== Equus caballus PRDX5, Peroxiredoxin-5 ==

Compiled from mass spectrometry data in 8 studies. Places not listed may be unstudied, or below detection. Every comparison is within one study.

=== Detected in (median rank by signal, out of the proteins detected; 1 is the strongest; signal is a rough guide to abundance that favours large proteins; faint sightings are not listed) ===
- left atrium | no. 150 of 3100 (3 studies, 150 to 280)
- articular cartilage | no. 160 of 3000 (1 study)
- right atrium | no. 200 of 3900 (2 studies, 140 to 250)
- left ventricle | no. 210 of 3600 (2 studies, 190 to 230)
- right ventricle | no. 260 of 4600 (1 study)
- deep digital flexor tendon | no. 260 of 3900 (1 study)
- superficial digital flexor tendon | no. 300 of 4600 (1 study)
- common digital extensor tendon | no. 340 of 3800 (1 study)
- endometrium | no. 350 of 2000 (1 study)
- dental pulp | no. 300 of 880 (1 study)
- myofibroblasts | no. 690 of 3200 (1 study)